# Zc3h13 (Zinc finger CCCH domain-containing protein 13), Mus musculus

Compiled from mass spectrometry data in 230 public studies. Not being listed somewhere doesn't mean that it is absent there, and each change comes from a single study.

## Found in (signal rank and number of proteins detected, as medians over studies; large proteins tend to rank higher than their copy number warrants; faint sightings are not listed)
- Th17 cells | rank 460 of 6000 (1 study)
- induced regulatory T cells | rank 410 of 3800 (1 study)
- γδT17 cells | rank 670 of 6100 (1 study)
- naive CD4+ T cells | rank 690 of 4200 (2 studies, 450 to 940)
- lymph node T cells | rank 1100 of 7000 (1 study)
- activated CD4+ T cells | rank 1100 of 4600 (2 studies)
- preMegE bone marrow progenitors | rank 1100 of 4200 (1 study)
- preCFU-E bone marrow progenitors | rank 1200 of 4400 (1 study)
- Hoxb8 progenitor cells | rank 1500 of 4800 (1 study)
- Th2 cells | rank 1900 of 7200 (2 studies, 1800 to 2000)
- pluripotent stem cells | rank 1900 of 7000 (1 study)
- activated splenocytes | rank 1700 of 5000 (1 study)
- MutuDC cells | rank 1900 of 6400 (1 study)
- inhibitory forebrain neurons | rank 1500 of 3800 (1 study)
- pancreatic cancer cells | rank 2100 of 7100 (1 study)
- MH22a cells | rank 2000 of 6300 (1 study)
- peritoneal mast cells | rank 1800 of 4700 (1 study)
- embryo head | rank 2300 of 7400 (1 study)
- mIMCD3 cells | rank 2000 of 5400 (1 study)
- bone marrow inflammatory monocytes | rank 2200 of 6700 (1 study)
- microglia | rank 2300 of 7000 (5 studies, 1900 to 4300)
- ML-1 cells | rank 2300 of 7000 (1 study)
- T cells | rank 2300 of 6100 (3 studies, 1800 to 2400)
- natural killer cells | rank 2000 of 4600 (1 study)
- B16-F10 cells | rank 2600 of 7400 (1 study)
- spinal cord macrophages | rank 2800 of 8400 (1 study)
- Hoxb8-derived neutrophils | rank 1900 of 3900 (1 study)
- peritoneal exudate cells | rank 2100 of 4700 (1 study)
- E0771 cells | rank 2400 of 6000 (1 study)
- naive CD8+ T cells | rank 2100 of 4700 (2 studies, 1700 to 2600)
- posterior presomitic mesoderm | rank 2700 of 7400 (1 study)
- colon epithelium (Mus musculus with Citrobacter rodentium) | rank 2500 of 6300 (1 study)
- NIH-3T3 cells | rank 2600 of 6800 (3 studies, 2600 to 3500)
- neocortex | rank 2300 of 5100 (1 study)
- anterior presomitic mesoderm | rank 2800 of 7500 (1 study)
- blood progenitor cells | rank 3000 of 8300 (1 study)
- somites | rank 2900 of 7500 (1 study)
- activated B cells | rank 2900 of 7800 (2 studies, 2500 to 3400)
- CD4+ T cells | rank 2800 of 7100 (7 studies, 950 to 3500)
- CD8+ T cells | rank 2700 of 6700 (12 studies, middle half 2100 to 3000)
- J774A.1 cells | rank 2600 of 5900 (1 study)
- immortalized bone marrow-derived macrophages | rank 2400 of 5100 (3 studies, 2400 to 3100)
- spleen B cells | rank 2600 of 5900 (2 studies, 2200 to 3000)
- bone marrow pro/pre-B cells | rank 2200 of 4200 (1 study)
- Hepa 1-6 cells | rank 2300 of 4500 (1 study)
- BV-2 cells | rank 2700 of 6100 (2 studies, 1600 to 3900)
- embryonic stem cells | rank 2500 of 5000 (17 studies, middle half 1800 to 3000)
- RAW264.7 cells | rank 2600 of 5100 (4 studies, 1800 to 3200)
- colon (Mus musculus with Citrobacter rodentium) | rank 2600 of 4700 (1 study)
- glomerular endothelial cells | rank 2400 of 4000 (1 study)
- gastruloids | rank 2700 of 5000 (1 study)
- muscle | rank 2200 of 3500 (1 study)
- embryo | rank 2900 of 5700 (1 study)
- B cells | rank 3000 of 6000 (3 studies, 1200 to 3200)
- lung fibroblasts | rank 3200 of 7100 (1 study)
- head | rank 2900 of 5800 (1 study)
- MEF cells | rank 2800 of 5100 (1 study)
- fibroblasts | rank 3500 of 7900 (1 study)
- colon epithelial cells | rank 3400 of 7300 (2 studies, 3200 to 3500)
- kidney glomerulus | rank 3700 of 8800 (1 study)
- cecum | rank 2600 of 4200 (1 study)
- striatum | rank 3800 of 8800 (1 study)
- BMA3.1A7 cells | rank 3000 of 5500 (1 study)
- CGR8 cells | rank 3100 of 6000 (1 study)
- ovary | rank 3400 of 6900 (2 studies, 2700 to 4100)
- thymus | rank 3600 of 7900 (2 studies, 3300 to 4000)
- marginal zone B cells | rank 2900 of 4900 (1 study)
- astrocytes | rank 3200 of 6200 (1 study)
- splenic marginal zone B cells | rank 2900 of 4900 (1 study)
- Ba/F3 cells | rank 3000 of 5300 (2 studies)
- small intestine | rank 3400 of 6900 (1 study)
- cancer-associated fibroblasts | rank 3100 of 5500 (1 study)
- bone marrow-derived macrophages | rank 3500 of 7000 (4 studies, 2200 to 4200)
- hepatoma cells | rank 3900 of 8600 (1 study)
- cytotoxic T cells | rank 3400 of 6600 (5 studies, 3200 to 3700)
- blastocyst | rank 3100 of 5200 (2 studies, 2600 to 3500)
- embryonic fibroblasts | rank 3500 of 6700 (11 studies, middle half 3000 to 3700)
- spermatocytes | rank 3600 of 7000 (1 study)
- pancreatic epithelial cells | rank 3200 of 5400 (1 study)
- spermatogonia | rank 3800 of 7300 (1 study)
- round spermatids | rank 3700 of 7000 (1 study)
- mast cells | rank 3600 of 6600 (1 study)
- lung tumor | rank 3000 of 4400 (1 study)
- visceral adipose tissue | rank 4200 of 8700 (1 study)
- LLC cells | rank 3300 of 5500 (1 study)
- liver sinusoidal endothelial cells | rank 3600 of 6500 (1 study)
- Neuro-2a cells | rank 3800 of 7200 (2 studies, 2900 to 4800)
- AML cells | rank 3400 of 5600 (1 study)
- blood myeloid cells | rank 3500 of 6000 (1 study)
- lung | rank 3900 of 7400 (6 studies, 2600 to 5800)
- hepatocytes | rank 3700 of 6600 (3 studies, 2500 to 3900)
- glomeruli | rank 4600 of 9700 (1 study)
- spleen | rank 4200 of 8100 (7 studies, 2000 to 5800)
- epididymal white adipose tissue | rank 3400 of 5300 (2 studies, 2800 to 3900)
- brown adipose tissue | rank 3700 of 6300 (2 studies, 3000 to 4400)
- IMG microglial cells | rank 4100 of 7700 (2 studies, 3100 to 5200)
- spinal cord stem cell cultures | rank 3300 of 4900 (1 study)
- cortical neurons | rank 3900 of 6500 (4 studies, 2300 to 4700)
- intestinal epithelial cells | rank 4100 of 7300 (1 study)
- intestine | rank 4300 of 7800 (2 studies, 3100 to 5500)
- liver | rank 4100 of 7200 (10 studies, middle half 3500 to 5000)
- testis | rank 4500 of 8500 (4 studies, 2900 to 7100)
- subcutaneous adipose tissue | rank 4600 of 8700 (1 study)
- spinal cord neural stem cells | rank 3600 of 5400 (1 study)
- kidney | rank 4600 of 8200 (3 studies, 3500 to 4800)
- forearm bone | rank 4100 of 6400 (1 study)
- femur | rank 4000 of 6200 (1 study)
- colon | rank 4800 of 8800 (3 studies, 2200 to 6700)
- pancreatic islets | rank 4700 of 8400 (3 studies, 4100 to 5200)
- cerebral cortex | rank 4200 of 6500 (2 studies, 4100 to 4400)
- MIN6 cells | rank 4800 of 8300 (1 study)
- N9 microglia | rank 4200 of 6300 (1 study)
- tenocytes | rank 4200 of 6200 (1 study)
- retina | rank 4200 of 6100 (3 studies, 1000 to 4200)
- forebrain | rank 4700 of 7600 (1 study)
- brain | rank 5000 of 7800 (5 studies, 3200 to 5300)
- stomach | rank 5100 of 8000 (2 studies, 4800 to 5300)
- hematopoietic progenitor cells | rank 4600 of 6600 (1 study)
- C2C12 cells | rank 4900 of 7200 (1 study)
- primary neurons | rank 6400 of 9200 (1 study)

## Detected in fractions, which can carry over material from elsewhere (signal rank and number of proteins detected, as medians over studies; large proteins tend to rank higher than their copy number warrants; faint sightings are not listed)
- striatum, synaptic membranes | rank 210 of 3000 (1 study)
- pluripotent stem cells, chromatin | rank 610 of 5600 (1 study)
- cerebellum, synaptic membranes | rank 520 of 3000 (1 study)
- embryonic stem cells, nuclear extract | rank 640 of 3800 (1 study)
- liver, nuclear extract | rank 840 of 6500 (1 study)
- prefrontal cortex, synaptic membranes | rank 600 of 3100 (1 study)
- forebrain excitatory neurons, nucleus | rank 520 of 2100 (1 study)
- hippocampus, synaptic membranes | rank 680 of 2900 (1 study)
- embryonic stem cells, chromatin | rank 760 of 3500 (5 studies, 280 to 960)
- kidney, nuclear extract | rank 1100 of 7200 (1 study)
- embryonic stem cells, nucleus | rank 1100 of 4900 (2 studies, 780 to 1300)
- early differentiated embryonic stem cells, chromatin | rank 1000 of 4200 (1 study)
- lung, nuclear extract | rank 1400 of 7400 (1 study)

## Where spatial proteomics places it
- nucleus, including nuclear pore complex | cortical neurons
- nuclear pore complex/nuclear | primary neurons

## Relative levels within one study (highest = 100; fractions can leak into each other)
- microglia 100, BV-2 cells 15, cultured microglia 15
- fractions of neural stem cells: nucleus 100, whole 18, cytosol 13

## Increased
- EpCAM+ colonic epithelial cells sorted from distal colon of C57BL/6 mice; wild-type C. rodentium-attached cells (6 dpi) vs uninfected: 1.8-fold (n=3)
- EpCAM+ colonic epithelial cells sorted from distal colon of C57BL/6 mice; CRM12 C. rodentium-attached cells (6 dpi) vs uninfected: 1.7-fold (n=3)
- immortalized mouse macrophages with CRISPR MARCKS knockout; LPS (6 h) vs untreated, in MARCKS knockout cells: 5-fold (n=3)
- immortalized mouse macrophages with CRISPR MARCKS knockout; LPS (24 h) vs untreated, in MARCKS knockout cells: 5.4-fold (n=3)
- intestinal epithelial cells isolated from the colon of mice; wild-type Citrobacter rodentium infection vs uninfected: 1.7-fold (n=2)
- liver of adult male CD2F1 mice; C26 tumour-bearing cachexia vs PBS control, both vehicle-treated: 1.7-fold (n=4)
- mouse RAW264.7 macrophage cell line; IFN-γ and LPS (24 h) vs untreated: 2.4-fold (n=3, technical repeats)
- right ventricle of mice; Pkp2 conditional knockout vs control: 1.4-fold (n=5)

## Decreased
- whole aorta of Srf-floxed mice treated with tamoxifen; angiotensin II infusion vs no angiotensin II, in control mice: 1.5-fold (n=6)
- membrane fraction of bone marrow cells from INR leukemic mice co-cultured with bone marrow endothelial cells; Compound 27 Elovl1 inhibitor (7 days) vs vehicle: 1.5-fold (n=3)
- brain of C57BL/6J mice; 4 weeks vs 1 week of age: 2.3-fold (n=9)
- mouse EPP2 pancreatic cancer cells with doxycycline-induced Cas9; Ctu1 knockout vs control, both with 50 nM rapamycin: 1.7-fold (n=5)
- mouse EPP2 pancreatic cancer cells with doxycycline-induced Cas9; Elp3 knockout vs control, both with 50 nM rapamycin: 1.7-fold (n=5)
- mouse EPP2 pancreatic cancer cells with doxycycline-induced Cas9; 50 nM rapamycin (40 h) vs DMSO in Ctu1 knockout cells: 1.7-fold (n=5)
- mini-gut organoids grown from mouse Lgr5+ intestinal stem cells in Matrigel; differentiated enterocyte-like state (Wnt inhibition with IWP-2) vs crypt-like state (Wnt stimulation with CHIR99021): quantified only in crypt-like (n=3)
- mini-gut organoids grown in Matrigel from mouse Lgr5+ intestinal stem cells; differentiated (Wnt inhibition, IWP-2) vs crypt-like (Wnt stimulation, CHIR99021): quantified only in Crypt-like (n=3)
- kidney of C57BL/6J mice; 4 weeks vs 1 week of age: 2.3-fold (n=10)
- quiescent primary lung fibroblasts from mice, grown to confluence in culture; 450 mOsm/l medium vs 350 mOsm/l control, both at 37 °C: 1.5-fold (n=2)
- primary hepatocytes isolated from liver of adult male C57BL/6NTac mice and 2D-cultured vs liver of adult male C57BL/6NTac mice; 24 h 2D culture of primary hepatocytes vs whole liver: 2-fold (n=8)

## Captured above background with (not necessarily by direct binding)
- brain tissue of wild-type and R6/2 Huntington's disease model mice, co-immunoprecipitation; anti-RBM5 mouse antibody pull-down vs no-antibody control, wild type: quantified only in WT RBM5 mouse Ab (n=4)
- brain tissue of wild-type and R6/2 Huntington's disease model mice, co-immunoprecipitation; anti-RBM5 mouse antibody pull-down vs no-antibody control, R6/2 model: quantified only in HD RBM5 mouse Ab (n=4)
- anti-GFP pull-downs from nuclear extracts of mouse E14 embryonic stem cells; Mta2-GFP pull-down vs untagged control pull-down, both after Mbd3 deletion: 2.1-fold (n=3, technical repeats)
- anti-FLAG pull-downs from Eif4a2-knockout mouse embryonic stem cells; FLAG-Eif4a2 isoform 1 pull-down vs empty FLAG vector: quantified only in Eif4a2 iso1 (n=3)
- co-immunoprecipitations from wild-type mouse embryonic stem cells; EED pull-down vs control IgG: 6.3-fold (n=3)
- co-immunoprecipitations from mouse N2A cells expressing HA-tagged human SFPQ variants or empty vector; wild-type SFPQ pull-down vs empty vector: 2.1-fold (n=4)
- anti-KLF5 and control IgG immunoprecipitations from mouse trophoblast stem cells; KLF5 antibody pull-down vs IgG control: 4-fold (n=3)

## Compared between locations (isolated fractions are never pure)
- fractions of E14 mouse embryonic stem cells; nuclear extract vs cytosolic fraction: 5-fold higher (n=2)
- Mus musculus nuclear extract; lung vs liver, ZT7: 2.7-fold lower (n=3)
- mouse neural stem cells; nucleus vs whole cell input: 5.7-fold higher (n=4)
- mouse neural stem cells; nucleus vs cytosol: 7.6-fold higher (n=4)

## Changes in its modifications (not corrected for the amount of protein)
- S1065 phosphorylation (E9Q784): mouse Ba/F3 pro-B cells expressing JAK2 V617F; MEK inhibitor vs DMSO: quantified only in MEK inhibitor (n=4)
- S1065 phosphorylation (E9Q784): cortex of 4-6 week-old mice; TrkC D240A;D242A knock-in vs wild type: 1.3-fold lower (n=4)
- S1086 phosphorylation (E9Q784): mouse Ba/F3 cells expressing FLT3-ITD with the insertion in the tyrosine kinase domain; quizartinib (24 h) vs untreated: 2.2-fold lower (n=4)
- S1090 phosphorylation (E9Q784): mouse 3T3-L1 adipocytes differentiated in culture; insulin (100 nM, 10 min) vs no insulin, in control cells: 2.6-fold lower (n=6)
- S1090 phosphorylation (E9Q784): mouse 3T3-L1 adipocytes differentiated in culture; insulin (100 nM, 10 min) vs no insulin, in MPQ-treated cells: 2.5-fold lower (n=4)
- S1090 phosphorylation (E9Q784): mouse 3T3-L1 adipocytes differentiated in culture; chronic insulin vs untreated, both insulin-stimulated: 1.8-fold higher (n=4)
- S1090 phosphorylation (E9Q784): mouse 3T3-L1 adipocytes differentiated in culture; antimycin A vs untreated, both insulin-stimulated: 2.1-fold higher (n=4)
- S1090 phosphorylation (E9Q784): mouse Ba/F3 pro-B cells expressing JAK2; JAK2 V617F vs wild-type JAK2, both untreated: 2.2-fold lower (n=4)
- S1090 phosphorylation (E9Q784): mouse Ba/F3 pro-B cells expressing JAK2; EPO vs untreated, wild-type JAK2: 2.3-fold lower (n=4)
- S1090 phosphorylation (E9Q784): mouse Ba/F3 pro-B cells expressing JAK2; ruxolitinib and EPO vs EPO alone, wild-type JAK2: 1.7-fold higher (n=4)
- S1090 phosphorylation (E9Q784): mouse Ba/F3 cells expressing FLT3-ITD with the insertion in the juxtamembrane domain; quizartinib (24 h) vs untreated: 2.1-fold higher (n=4)
- S1090 phosphorylation (E9Q784): Erk1-knockout, Erk2-null mouse embryonic stem cells expressing analogue-sensitive Erk2 Q103A and inducible cRAF-ErT2; 4OHT induction of cRAF-ErT2 (2 h) vs non-induced, both with DMSO: 2.2-fold lower (n=3)
- S1093 phosphorylation (E9Q784): mouse 3T3-L1 adipocytes differentiated in culture; insulin (100 nM, 10 min) vs no insulin, in control cells: 2.5-fold lower (n=6)
- S1093 phosphorylation (E9Q784): mouse 3T3-L1 adipocytes differentiated in culture; antimycin A vs untreated, both insulin-stimulated: 2.1-fold higher (n=4)
- S1093 phosphorylation (E9Q784): mouse Ba/F3 pro-B cells expressing JAK2; JAK2 V617F vs wild-type JAK2, both untreated: 2.1-fold lower (n=4)
- S1093 phosphorylation (E9Q784): mouse Ba/F3 pro-B cells expressing JAK2; EPO vs untreated, wild-type JAK2: 2.2-fold lower (n=4)
- S1093 phosphorylation (E9Q784): mouse Ba/F3 pro-B cells expressing JAK2; ruxolitinib and EPO vs EPO alone, wild-type JAK2: 1.6-fold higher (n=4)
- S1093 phosphorylation (E9Q784): mouse Ba/F3 cells expressing FLT3-ITD with the insertion in the juxtamembrane domain; quizartinib (24 h) vs untreated: 2.1-fold higher (n=4)
- S1093 phosphorylation (E9Q784): ULK1/ULK2 double knockout mouse embryonic fibroblasts; HBSS starvation (1 h) vs fed DMEM, in ULK1-re-expressing cells: 1.5-fold higher (n=5)
- S1093 phosphorylation (E9Q784): Erk1-knockout, Erk2-null mouse embryonic stem cells expressing analogue-sensitive Erk2 Q103A and inducible cRAF-ErT2; 4OHT induction of cRAF-ErT2 (2 h) vs non-induced, both with DMSO: 2.2-fold lower (n=3)
- S1093 phosphorylation (E9Q784): mouse NIH3T3 cell clones stably expressing human Erk1; BVD-523 vs no inhibitor, Erk1 R84S, day 3: 1.7-fold higher (n=3)
- S110 phosphorylation (E9Q784): mouse Ba/F3 pro-B cells expressing JAK2; JAK2 V617F vs wild-type JAK2, both untreated: 3.6-fold lower (n=4)
- S1256 phosphorylation (E9Q784): mouse Ba/F3 pro-B cells expressing JAK2; JAK2 V617F vs wild-type JAK2, both untreated: 2.7-fold lower (n=4)
- S1256 phosphorylation (E9Q784): mouse Ba/F3 pro-B cells expressing JAK2 V617F; Ybx1 shRNA knockdown vs non-targeting shRNA: 1.7-fold lower (n=4)
- S1256 phosphorylation (E9Q784): hippocampus of adult male C57BL/6N mice; pilocarpine-induced status epilepticus vs mock treatment, both 4 h after, diazepam given to both: 1.3-fold lower (n=4)
- S1259 phosphorylation (E9Q784): mouse Ba/F3 pro-B cells expressing JAK2; JAK2 V617F vs wild-type JAK2, both untreated: quantified only in WT untreated (n=4)
- S1273 phosphorylation (E9Q784): mouse Ba/F3 pro-B cells expressing JAK2; JAK2 V617F vs wild-type JAK2, both untreated: 5.1-fold lower (n=4)
- S1273 phosphorylation (E9Q784): mouse Ba/F3 pro-B cells expressing JAK2; EPO vs untreated, wild-type JAK2: 4.8-fold lower (n=4)
- S1295 phosphorylation (E9Q784): mouse Ba/F3 pro-B cells expressing JAK2; JAK2 V617F vs wild-type JAK2, both untreated: quantified only in V617F untreated (n=4)
- S1295 phosphorylation (E9Q784): Erk1-knockout, Erk2-null mouse embryonic stem cells expressing analogue-sensitive Erk2 Q103A and inducible cRAF-ErT2; 4OHT induction of cRAF-ErT2 (2 h) vs non-induced, both with DMSO: 1.9-fold lower (n=3)
- S1295 and/or S1297 phosphorylation (E9Q784): ULK1/ULK2 double knockout mouse embryonic fibroblasts; HBSS starvation (1 h) vs fed DMEM, in ULK1-re-expressing cells: 1.7-fold higher (n=5)
- S1295+S1297 phosphorylation (E9Q784): cortex of 4-6 week-old mice; TrkC D240A;D242A knock-in vs wild type: 1.4-fold lower (n=4)
- S1297 phosphorylation (E9Q784): Erk1-knockout, Erk2-null mouse embryonic stem cells expressing analogue-sensitive Erk2 Q103A and inducible cRAF-ErT2; 4OHT induction of cRAF-ErT2 (2 h) vs non-induced, both with DMSO: 2.3-fold lower (n=3)
- S1305 phosphorylation (E9Q784): mouse 3T3-L1 adipocytes differentiated in culture; chronic insulin vs untreated, both insulin-stimulated: 2.1-fold lower (n=4)
- S1329 phosphorylation (E9Q784): cortex of 4-6 week-old mice; TrkC D240A;D242A knock-in vs wild type: 1.5-fold lower (n=4)
- S1344 phosphorylation (E9Q784): mouse Ba/F3 pro-B cells expressing JAK2; JAK2 V617F vs wild-type JAK2, both untreated: 2.8-fold lower (n=4)
- S1357 phosphorylation (E9Q784): Erk1-knockout, Erk2-null mouse embryonic stem cells expressing analogue-sensitive Erk2 Q103A and inducible cRAF-ErT2; 4OHT induction of cRAF-ErT2 (2 h) vs non-induced, both with DMSO: 2.1-fold lower (n=3)
- S1466 phosphorylation (E9Q784): mouse Ba/F3 pro-B cells expressing JAK2; ruxolitinib and EPO vs EPO alone, wild-type JAK2: quantified only in WT RUX+EPO (n=4)
- S1484 phosphorylation (E9Q784): mouse 3T3-L1 adipocytes differentiated in culture; dexamethasone vs untreated, both unstimulated: 1.6-fold higher (n=4)
- S1499 phosphorylation (E9Q784): mouse Ba/F3 pro-B cells expressing JAK2; JAK2 V617F vs wild-type JAK2, both untreated: 1.6-fold lower (n=4)
- S1516 phosphorylation (E9Q784): mouse 3T3-L1 adipocytes differentiated in culture; chronic insulin vs untreated, both insulin-stimulated: 2.5-fold higher (n=4)
- S198 phosphorylation (E9Q784): mouse Ba/F3 pro-B cells expressing JAK2 V617F; Ybx1 shRNA knockdown vs non-targeting shRNA: 1.6-fold lower (n=4)
- S198 phosphorylation (E9Q784): mouse embryonic stem cells (E14TG2a) differentiated towards epiblast-like cells; 72 h of epiblast-like cell induction vs untreated: 1.7-fold lower (n=4)
- S207 phosphorylation (E9Q784): mouse Ba/F3 pro-B cells expressing JAK2; JAK2 V617F vs wild-type JAK2, both untreated: 2.4-fold lower (n=4)
- S207 phosphorylation (E9Q784): liver of mice; long-acting glucagon analogue vs vehicle, wild type on high-fat diet: 6.9-fold lower (n=4)
- S207 phosphorylation (E9Q784): mouse NIH3T3 cell clones stably expressing human Erk1; day 3 vs day 1 after plating, wild-type Erk1: 3.2-fold lower (n=3)
- S209 phosphorylation (E9Q784): mouse Ba/F3 pro-B cells expressing JAK2; JAK2 V617F vs wild-type JAK2, both untreated: 2.5-fold lower (n=4)
- S209 phosphorylation (E9Q784): mouse Ba/F3 cells expressing FLT3-ITD with the insertion in the juxtamembrane domain; quizartinib (24 h) vs untreated: 1.9-fold higher (n=4)
- S209 phosphorylation (E9Q784): mouse NIH3T3 cell clones stably expressing human Erk1; day 3 vs day 1 after plating, wild-type Erk1: 2.8-fold lower (n=3)
- S211 phosphorylation (E9Q784): mouse Ba/F3 pro-B cells expressing JAK2; JAK2 V617F vs wild-type JAK2, both untreated: quantified only in V617F untreated (n=4)
- S211 phosphorylation (E9Q784): mouse Ba/F3 pro-B cells expressing JAK2; ruxolitinib and EPO vs EPO alone, wild-type JAK2: quantified only in WT RUX+EPO (n=4)
- S211 phosphorylation (E9Q784): mouse Ba/F3 pro-B cells expressing JAK2 V617F; Ybx1 shRNA knockdown vs non-targeting shRNA: 1.6-fold lower (n=4)
- S211 phosphorylation (E9Q784): mouse NIH3T3 cell clones stably expressing human Erk1; BVD-523 vs no inhibitor, Erk1 R84S, day 3: 2.6-fold lower (n=3)
- S242 phosphorylation (E9Q784): mouse 3T3-L1 adipocytes differentiated in culture; dexamethasone vs untreated, both insulin-stimulated: 1.6-fold higher (n=4)
- S242 phosphorylation (E9Q784): mouse 3T3-L1 adipocytes differentiated in culture; dexamethasone vs untreated, both unstimulated: 1.7-fold higher (n=4)
- S242 phosphorylation (E9Q784): mouse Ba/F3 pro-B cells expressing JAK2; JAK2 V617F vs wild-type JAK2, both untreated: 1.7-fold lower (n=4)
- S25 phosphorylation (E9Q784): isolated pancreatic islets of mice; norepinephrine (30 min) vs untreated: 1.6-fold lower (n=3)
- S265 phosphorylation (E9Q784): mouse Ba/F3 pro-B cells expressing JAK2; EPO vs untreated, wild-type JAK2: 1.7-fold lower (n=4)
- S265 phosphorylation (E9Q784): mouse Ba/F3 pro-B cells expressing JAK2; ruxolitinib and EPO vs EPO alone, wild-type JAK2: 2.1-fold higher (n=4)
- S265 phosphorylation (E9Q784): mouse NIH3T3 cell clones stably expressing human Erk1; day 3 vs day 1 after plating, Erk1 R84H: 4-fold higher (n=3)
- S317 phosphorylation (E9Q784): mouse 3T3-L1 adipocytes differentiated in culture; TNF vs untreated, both unstimulated: 2.5-fold higher (n=4)
- S318+S324 phosphorylation (E9Q784): cortex of 4-6 week-old mice; TrkC D240A;D242A knock-in vs wild type: 1.7-fold lower (n=4)
- S324 phosphorylation (E9Q784): mouse Ba/F3 pro-B cells expressing JAK2 V617F; MEK inhibitor vs DMSO: 3.7-fold higher (n=4)
- S332 phosphorylation (E9Q784): mouse Ba/F3 pro-B cells expressing JAK2 V617F; Ybx1 shRNA knockdown vs non-targeting shRNA: 4-fold lower (n=4)
- S340 phosphorylation (E9Q784): mouse 3T3-L1 adipocytes differentiated in culture; dexamethasone vs untreated, both insulin-stimulated: 4.4-fold higher (n=4)
- S347 phosphorylation (E9Q784): mouse 3T3-L1 adipocytes differentiated in culture; dexamethasone vs untreated, both insulin-stimulated: 3-fold higher (n=4)
- S369 phosphorylation (E9Q784): mouse 3T3-L1 adipocytes differentiated in culture; dexamethasone vs untreated, both insulin-stimulated: 1.7-fold higher (n=4)
- S369 phosphorylation (E9Q784): mouse 3T3-L1 adipocytes differentiated in culture; dexamethasone vs untreated, both unstimulated: 1.9-fold higher (n=4)
- S371 phosphorylation (E9Q784): mouse 3T3-L1 adipocytes differentiated in culture; dexamethasone vs untreated, both insulin-stimulated: 1.7-fold higher (n=4)
- S371 phosphorylation (E9Q784): mouse 3T3-L1 adipocytes differentiated in culture; dexamethasone vs untreated, both unstimulated: 1.9-fold higher (n=4)
- S380 phosphorylation (E9Q784): mouse 3T3-L1 adipocytes differentiated in culture; dexamethasone vs untreated, both insulin-stimulated: 1.8-fold higher (n=4)
- S408 phosphorylation (E9Q784): cortex of 4-6 week-old mice; TrkC D240A;D242A knock-in vs wild type: 1.4-fold lower (n=4)
- S64 phosphorylation (E9Q784): mouse NIH3T3 cell clones stably expressing human Erk1; day 3 vs day 1 after plating, Erk1 R84H: 2.2-fold lower (n=3)
- S703 phosphorylation (E9Q784): mouse Ba/F3 pro-B cells expressing JAK2; JAK2 V617F vs wild-type JAK2, both untreated: 2.5-fold lower (n=4)
- S703 phosphorylation (E9Q784): mouse Ba/F3 pro-B cells expressing JAK2; EPO vs untreated, wild-type JAK2: 1.8-fold lower (n=4)
- S703 phosphorylation (E9Q784): mouse Ba/F3 pro-B cells expressing JAK2 V617F; MEK inhibitor vs DMSO: 1.8-fold higher (n=4)
- S704 phosphorylation (E9Q784): mouse 3T3-L1 adipocytes differentiated in culture; dexamethasone vs untreated, both unstimulated: 1.6-fold higher (n=4)
- S77 phosphorylation (E9Q784): mouse 3T3-L1 adipocytes differentiated in culture; dexamethasone vs untreated, both unstimulated: 1.6-fold higher (n=4)
- S907 phosphorylation (E9Q784): mouse 3T3-L1 adipocytes differentiated in culture; dexamethasone vs untreated, both unstimulated: 1.6-fold higher (n=4)
- S907 and/or S909 phosphorylation (E9Q784): mouse NIH3T3 cell clones stably expressing human Erk1; day 3 vs day 1 after plating, Erk1 R84H: 2.4-fold higher (n=3)
- S921 phosphorylation (E9Q784): cortex of 4-6 week-old mice; TrkC D240A;D242A knock-in vs wild type: 1.6-fold lower (n=4)
- S921 phosphorylation (E9Q784): ULK1/ULK2 double knockout mouse embryonic fibroblasts; HBSS starvation (1 h) vs fed DMEM, in ULK1-re-expressing cells: 1.6-fold lower (n=5)
- S949 phosphorylation (E9Q784): 3T3-L1 adipocytes differentiated in culture from fibroblasts; insulin stimulation vs no insulin, both untreated: 2.1-fold lower (n=4)
- S951 phosphorylation (E9Q784): mouse Ba/F3 pro-B cells expressing JAK2; ruxolitinib and EPO vs EPO alone, wild-type JAK2: 1.6-fold higher (n=4)
- T263 phosphorylation (E9Q784): mouse Ba/F3 pro-B cells expressing JAK2; EPO vs untreated, wild-type JAK2: 1.7-fold lower (n=4)
- T263 phosphorylation (E9Q784): mouse Ba/F3 pro-B cells expressing JAK2; ruxolitinib and EPO vs EPO alone, wild-type JAK2: 2.1-fold higher (n=4)
- T263 phosphorylation (E9Q784): mouse NIH3T3 cell clones stably expressing human Erk1; day 3 vs day 1 after plating, Erk1 R84H: 3.7-fold higher (n=3)
- T353 and/or S355 phosphorylation (E9Q784): mouse Ba/F3 pro-B cells expressing JAK2; JAK2 V617F vs wild-type JAK2, both untreated: 1.6-fold lower (n=4)
- T363 phosphorylation (E9Q784): mouse 3T3-L1 adipocytes differentiated in culture; dexamethasone vs untreated, both insulin-stimulated: 1.9-fold higher (n=4)
- Y373 phosphorylation (E9Q784): mouse 3T3-L1 adipocytes differentiated in culture; TNF vs untreated, both insulin-stimulated: 1.6-fold lower (n=4)
- Y373 phosphorylation (E9Q784): mouse 3T3-L1 adipocytes differentiated in culture; antimycin A vs untreated, both insulin-stimulated: 1.7-fold lower (n=4)